Title: Low versus control magnesium in Desulfuromonas (Trichloromonas) acetexigens anode biofilms at mid-run

Desulfuromonas (Trichloromonas) acetexigens is an acetate-oxidizing bacterium that transfers electrons to electrodes. Its standard growth medium contains much more magnesium than media for related electrogens. Biofilms grown on carbon felt anodes in reduced-magnesium medium were compared with biofilms in control medium, both sampled midway through the run.

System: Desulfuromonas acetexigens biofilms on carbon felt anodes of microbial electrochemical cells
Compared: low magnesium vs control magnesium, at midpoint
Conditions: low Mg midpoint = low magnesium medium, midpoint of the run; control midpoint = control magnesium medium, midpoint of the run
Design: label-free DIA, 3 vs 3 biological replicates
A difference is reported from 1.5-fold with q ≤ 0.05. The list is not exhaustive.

Of 2260 proteins tested, 3 were higher and 3 lower in “low Mg midpoint” than in “control midpoint”.

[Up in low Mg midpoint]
Gene	Description	Fold change	Same direction in
FL622_11860	Tetratricopeptide repeat protein	6.9×	3/3

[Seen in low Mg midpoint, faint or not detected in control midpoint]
Gene name	Protein	Replicates detected
hisB	Imidazoleglycerol-phosphate dehydratase	3/3
FL622_03815	Type II toxin-antitoxin system RelE/ParE family toxin	3/3

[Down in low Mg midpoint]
Gene	Protein name	Fold change	Same direction in
FL622_13920	Cation acetate symporter	9.1×	3/3
FL622_11350	Cation acetate symporter	4.6×	3/3
FL622_01585	Cupin domain-containing protein	4×	3/3

Few proteins differ at this stage. Two cation acetate symporters are lower under low magnesium, which may bear on uptake of the acetate that serves as the electron donor.